== Saccharomyces cerevisiae RUB1 (NEDD8-like protein RUB1) ==

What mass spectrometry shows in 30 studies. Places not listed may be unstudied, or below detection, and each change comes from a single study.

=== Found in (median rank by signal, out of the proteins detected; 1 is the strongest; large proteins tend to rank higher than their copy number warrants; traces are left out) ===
  cultured cells	rank 2000 of 3800 (28 studies, middle half 1600 to 2200)

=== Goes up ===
  Saccharomyces cerevisiae chemostat cultures at dilution rate 0.2 per hour; nitrogen limitation (C/N 115) vs carbon limitation: 3.5× (n=2)
  Saccharomyces cerevisiae cells grown in synthetic complete glucose medium; ups1Δ vs wild type: 2.3× (n=4)
  clarified lysate of Saccharomyces cerevisiae BY4742 cells from log-phase culture; desiccated and rehydrated soluble fraction vs total lysate: 1.8× (n=3)

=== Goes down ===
  Saccharomyces cerevisiae W303-derived yeast cells; pho81 deletion vs wild type, both under phosphate starvation: 1.7× (n=3)
  Saccharomyces cerevisiae cells; ethanol vs glucose as carbon source, wild type: 1.8× (n=4)

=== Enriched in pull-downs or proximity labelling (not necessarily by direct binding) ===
  anti-GFP pull-downs from Saccharomyces cerevisiae cells; GFP-Psf2 pull-down vs untagged control, S phase: quantified only in S phase GFP-Psf2 (n=3)